# XP_021461640.1 (hyaluronan-binding protein 2), Oncorhynchus mykiss

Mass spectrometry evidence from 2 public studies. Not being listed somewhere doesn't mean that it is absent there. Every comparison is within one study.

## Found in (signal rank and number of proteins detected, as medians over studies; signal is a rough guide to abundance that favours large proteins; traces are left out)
coelomic fluid; no. 90 of 430 (1 study)

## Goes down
17α-ethinylestradiol (lower level) vs DMSO solvent control [whole-body alevins of rainbow trout]: quantified only in DMSO control (n=3)
17α-ethinylestradiol (higher level) vs DMSO solvent control [whole-body alevins of rainbow trout]: quantified only in DMSO control (n=3)